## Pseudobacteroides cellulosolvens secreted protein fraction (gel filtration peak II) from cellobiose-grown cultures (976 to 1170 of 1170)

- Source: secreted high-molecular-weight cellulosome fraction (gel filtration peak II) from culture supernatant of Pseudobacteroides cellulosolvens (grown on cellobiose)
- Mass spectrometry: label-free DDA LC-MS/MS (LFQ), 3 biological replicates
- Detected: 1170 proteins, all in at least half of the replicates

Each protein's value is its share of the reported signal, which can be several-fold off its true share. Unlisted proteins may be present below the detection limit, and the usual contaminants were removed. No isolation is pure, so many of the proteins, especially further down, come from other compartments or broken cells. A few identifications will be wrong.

rank	gene	protein	share (ppm)
976	trpA	Tryptophan synthase alpha chain	14
977	Bccel_5569	Uncharacterized protein	13
978	Bccel_2714	Uncharacterized protein	13
979	Bccel_0235	DUF5659 domain-containing protein	13
980	murF	UDP-N-acetylmuramoyl-tripeptide--D-alanyl-D-alanine ligase	13
981	Bccel_1333	Phenylacetate-coenzyme A ligase	13
982	Bccel_2262	Aminotransferase	13
983	Bccel_4163	von Willebrand factor type A	13
984	Bccel_3842	DUF1858 domain-containing protein	13
985	Bccel_3841	Hydro-lyase, Fe-S type, tartrate/fumarate subfamily, beta subunit	13
986	Bccel_2105	Secondary thiamine-phosphate synthase enzyme	12
987	Bccel_5774	N-6 DNA methylase	12
988	Bccel_4443	AB hydrolase-1 domain-containing protein	12
989	Bccel_0479	5-3 exonuclease, resolvase-like domain-containing protein	12
990	Bccel_3000	Uncharacterized protein	12
991	ruvA	Holliday junction ATP-dependent DNA helicase RuvA	12
992	Bccel_3173	S-adenosyl-L-methionine-dependent methyltransferase	12
993	Bccel_2550	rRNA (Guanine-N(2)-)-methyltransferase	12
994	Bccel_2588	MazG family protein	12
995	hemC	Porphobilinogen deaminase	12
996	Bccel_1731	Glyoxalase/bleomycin resistance protein/dioxygenase	12
997	Bccel_1299	3-oxoacyl-(Acyl-carrier-protein) reductase	12
998	Bccel_0800	Di-glucose binding within endoplasmic reticulum	11
999	Bccel_3481	Type IV pilus assembly protein PilM	11
1000	Bccel_2618	Peptidase M23	11
1001	murC	UDP-N-acetylmuramate--L-alanine ligase	11
1002	Bccel_1677	N-acetyltransferase domain-containing protein	11
1003	Bccel_4687	Acyl-ACP thioesterase	11
1004	uvrA	UvrABC system protein A	11
1005	sepF	Cell division protein SepF	11
1006	Bccel_0159	RNA polymerase, sigma-24 subunit, RpoE, ECF subfamily	11
1007	Bccel_5288	DUF1287 domain-containing protein	11
1008	Bccel_0619	Uncharacterized protein	11
1009	Bccel_3936	Homoserine dehydrogenase	11
1010	Bccel_0135	Peptidase U32	11
1011	Bccel_0706	SCIFF radical SAM maturase	11
1012	nusB	N utilization substance protein B homolog	11
1013	Bccel_0620	Peptidase C14 caspase catalytic subunit p20	11
1014	Bccel_2133	Beta-mannosidase	11
1015	Bccel_2987	Uncharacterized protein	11
1016	Bccel_0818	4Fe4S-binding SPASM domain containing protein	11
1017	Bccel_1192	Dockerin domain-containing protein	11
1018	Bccel_1009	Division initiation protein	11
1019	hemA	Glutamyl-tRNA reductase	11
1020	Bccel_3536	Glycerol-1-phosphate dehydrogenase (NAD(P)(+))	11
1021	hisH	Imidazole glycerol phosphate synthase subunit HisH	10
1022	Bccel_4458	Hydrolase, TatD family	10
1023	Bccel_3301	PfkB domain protein	10
1024	Bccel_2726	Ankyrin repeat-containing domain-containing protein	10
1025	atpG	ATP synthase gamma chain	10
1026	Bccel_3717	Zinc-ribbon domain containing protein	10
1027	Bccel_2898	Copper amine oxidase-like domain-containing protein	10
1028	Bccel_1929	Leucine rich repeat 4	10
1029	Bccel_3796	Ribose 5-phosphate isomerase B	10
1030	Bccel_0477	Putative transmembrane anti-sigma factor	10
1031	Bccel_2086	Uncharacterized protein	10
1032	Bccel_3128	Uncharacterized protein	10
1033	ftsH	ATP-dependent zinc metalloprotease FtsH	10
1034	Bccel_0389	Processing peptidase	10
1035	Bccel_5730	DNA and RNA helicase	10
1036	Bccel_4008	Prolow-density lipoprotein receptor-related protein 1-like beta-propeller domain-containing protein	9.9
1037	Bccel_1425	Beta-xylanase	9.9
1038	speE	Polyamine aminopropyltransferase	9.8
1039	Bccel_1348	Uncharacterized protein	9.7
1040	Bccel_2699	CRISPR-associated protein, Csd2 family	9.7
1041	Bccel_2016	HAD-superfamily hydrolase, subfamily IA, variant 1	9.7
1042	Bccel_5883	Copper amine oxidase-like domain-containing protein	9.7
1043	Bccel_3330	4Fe4S-binding SPASM domain containing protein	9.6
1044	Bccel_2345	Methylenetetrahydrofolate reductase	9.5
1045	Bccel_0125	4Fe-4S ferredoxin iron-sulfur binding domain-containing protein	9.5
1046	Bccel_5285	Peptidylprolyl isomerase	9.3
1047	Bccel_1667	Spore coat protein CotH	9.3
1048	Bccel_0394	Carbohydrate binding family 6	9.3
1049	Bccel_2257	Nitrogen regulatory protein P-II	9.1
1050	Bccel_1620	Uncharacterized protein	9.1
1051	Bccel_2590	Peptidylprolyl isomerase	8.9
1052	Bccel_0153	Copper amine oxidase-like domain-containing protein	8.9
1053	rimM	Ribosome maturation factor RimM	8.9
1054	Bccel_2874	Regulator of chromosome condensation RCC1	8.5
1055	Bccel_1431	PhnB-like domain-containing protein	8.4
1056	Bccel_1912	ErfK/YbiS/YcfS/YnhG family protein	8.4
1057	rpmC	50S ribosomal protein L29	8.3
1058	Bccel_1898	NADP-dependent oxidoreductase domain containing protein	8.3
1059	Bccel_4604	Pyridoxamine 5-phosphate oxidase-related protein	8.1
1060	Bccel_4765	SNF2-related protein	8.1
1061	Bccel_2386	Tex-like protein	8
1062	Bccel_4593	Transcriptional regulator, PadR-like family	8
1063	Bccel_1727	Laccase domain protein	7.9
1064	Bccel_2366	L-fuculose-phosphate aldolase	7.9
1065	Bccel_3911	Hypoxanthine phosphoribosyltransferase	7.9
1066	Bccel_2982	Uncharacterized protein	7.9
1067	Bccel_5025	ParB-like partition protein	7.8
1068	Bccel_4555	Exodeoxyribonuclease III Xth	7.8
1069	Bccel_0457	Copper amine oxidase-like domain-containing protein	7.7
1070	Bccel_1467	PKD domain containing protein	7.6
1071	Bccel_0736	NADAR domain-containing protein	7.6
1072	Bccel_5436	Uncharacterized protein	7.6
1073	Bccel_2287	Hydrogenase large subunit domain protein	7.5
1074	Bccel_5538	Gylcosyl hydrolase 115 C-terminal domain-containing protein	7.5
1075	Bccel_5616	C_GCAxxG_C_C family protein	7.5
1076	Bccel_0186	Hydrogenase expression/formation protein HypE	7.5
1077	Bccel_0848	S-layer domain-containing protein	7.5
1078	Bccel_5705	Uncharacterized protein	7.5
1079	Bccel_4446	Extracellular solute-binding protein family 1	7.5
1080	Bccel_1203	Uncharacterized protein	7.4
1081	Bccel_0400	Nicotinate phosphoribosyltransferase	7.4
1082	Bccel_1303	Regulatory protein DeoR	7.4
1083	Bccel_1536	Alkyl hydroperoxide reductase/ Thiol specific antioxidant/ Mal allergen	7.4
1084	Bccel_3109	Dockerin domain-containing protein	7.4
1085	Bccel_3848	Amine oxidase	7.4
1086	Bccel_4907	Regulatory protein YycH-like domain-containing protein	7.1
1087	Bccel_4685	Right handed beta helix domain-containing protein	7
1088	purN	Phosphoribosylglycinamide formyltransferase	7
1089	Bccel_2744	UvrB/UvrC protein	7
1090	Bccel_1108	Endo-1,4-beta-xylanase	7
1091	Bccel_4135	RHS repeat-associated core domain containing protein-containing protein	7
1092	Bccel_4883	NUDIX hydrolase	6.9
1093	Bccel_3381	Beta-lactamase domain protein	6.9
1094	Bccel_3985	Oxidoreductase domain protein	6.9
1095	Bccel_1716	Oxidoreductase FAD-binding domain protein	6.9
1096	Bccel_2084	Antibiotic resistance transcriptional regulator, MerR family	6.7
1097	Bccel_3900	Flagellar hook-associated protein 3	6.7
1098	Bccel_3097	Alpha-N-arabinofuranosidase	6.7
1099	Bccel_0632	Phosphoglycerate mutase	6.6
1100	Bccel_1455	Serpin domain-containing protein	6.5
1101	Bccel_3300	Glucuronate isomerase	6.5
1102	Bccel_1900	DAGKc domain-containing protein	6.5
1103	Bccel_0205	PA14 domain protein	6.5
1104	Bccel_2350	Site-determining protein	6.5
1105	Bccel_0808	AB hydrolase-1 domain-containing protein	6.4
1106	Bccel_3006	Phosphoadenosine phosphosulfate reductase	6.3
1107	rpsK	30S ribosomal protein S11	6.3
1108	Bccel_0813	Lipoprotein	6
1109	Bccel_2449	Stage II sporulation protein E, protein serine/threonine phosphatase	5.9
1110	Bccel_3555	Phosphoribosylaminoimidazolecarboxamide formyltransferase	5.9
1111	murI	Glutamate racemase	5.8
1112	Bccel_5725	Esterase	5.8
1113	Bccel_0924	DNA polymerase beta domain protein region	5.7
1114	Bccel_0728	GTP cyclohydrolase 1 type 2 homolog	5.7
1115	Bccel_3448	RNA-directed DNA polymerase	5.6
1116	Bccel_0480	DNA polymerase	5.6
1117	Bccel_3449	SWIM-type domain-containing protein	5.4
1118	Bccel_4024	Glycoside hydrolase family 18	5.4
1119	Bccel_1246	Copper amine oxidase-like domain-containing protein	5.4
1120	Bccel_1263	DUF4179 domain-containing protein	5.4
1121	Bccel_4365	ATP-dependent chaperone ClpB	5.3
1122	Bccel_2031	Farnesyltranstransferase	5.1
1123	Bccel_4899	Bacterial Pleckstrin homology domain-containing protein	4.8
1124	Bccel_0662	Cysteine desulfurase family protein	4.8
1125	Bccel_5197	Selenium metabolism protein YedF	4.8
1126	Bccel_4142	Condensation domain protein	4.7
1127	Bccel_4250	Hemerythrin HHE cation binding domain protein	4.7
1128	dxr	1-deoxy-D-xylulose 5-phosphate reductoisomerase	4.7
1129	Bccel_1275	WD40-like beta Propeller containing protein	4.6
1130	Bccel_3855	Phosphatidylglycerol lysyltransferase C-terminal domain-containing protein	4.5
1131	Bccel_3923	Glycogen debranching enzyme GlgX	4.5
1132	Bccel_1013	Cysteine desulfurase	4.5
1133	miaA	tRNA dimethylallyltransferase	4.4
1134	Bccel_3599	Uncharacterized protein	4.4
1135	dnaJ	Chaperone protein DnaJ	4.4
1136	Bccel_3311	Acyl carrier protein familyprotein	4.3
1137	mnmG	tRNA uridine 5-carboxymethylaminomethyl modification enzyme MnmG	4.3
1138	Bccel_3721	DUF4364 domain-containing protein	4.3
1139	Bccel_1890	RNA methylase, NOL1/NOP2/sun family	4.2
1140	hisB	Imidazoleglycerol-phosphate dehydratase	4.1
1141	Bccel_3423	Uncharacterized protein	4.1
1142	Bccel_3930	Peptidase M29 aminopeptidase II	3.9
1143	Bccel_2066	Response regulator receiver protein	3.8
1144	Bccel_2218	Polysaccharide deacetylase	3.8
1145	Bccel_1611	Uncharacterized protein	3.7
1146	Bccel_4214	4Fe4S-binding SPASM domain containing protein	3.6
1147	Bccel_2273	Putative zinc-binding domain containing protein	3.4
1148	Bccel_1151	SIMPL domain-containing protein	3.3
1149	Bccel_2886	LamG domain protein jellyroll fold domain protein	3.2
1150	Bccel_1308	Metallophosphoesterase	3.1
1151	Bccel_2333	DUF4362 domain-containing protein	3.1
1152	Bccel_1341	Uncharacterized protein	3
1153	Bccel_2477	Type 3a cellulose-binding domain protein	3
1154	Bccel_2250	UPF0272 protein Bccel_2250	3
1155	Bccel_2238	Metal dependent phosphohydrolase	2.8
1156	Bccel_3962	Prenyltransferase/squalene oxidase	2.7
1157	aroE	Shikimate dehydrogenase (NADP(+))	2.7
1158	Bccel_5720	DEAD/DEAH box helicase domain protein	2.7
1159	Bccel_0274	PemK family protein	2.6
1160	Bccel_5862	Uncharacterized protein	2.5
1161	Bccel_3687	PBP domain containing protein	2.4
1162	Bccel_4740	UPF0251 protein Bccel_4740	2.3
1163	Bccel_4169	FAD dependent oxidoreductase	2.2
1164	Bccel_3925	Alpha-1,4 glucan phosphorylase	2.2
1165	Bccel_0916	Copper amine oxidase-like domain-containing protein	1.9
1166	Bccel_3818	Tagatose-6-phosphate kinase	1.8
1167	dnaA	Chromosomal replication initiator protein DnaA	1.8
1168	Bccel_5726	S-layer domain-containing protein	1.6
1169	Bccel_1764	Ankyrin repeat-containing domain-containing protein	1.5
1170	Bccel_0032	Protein beta	0.55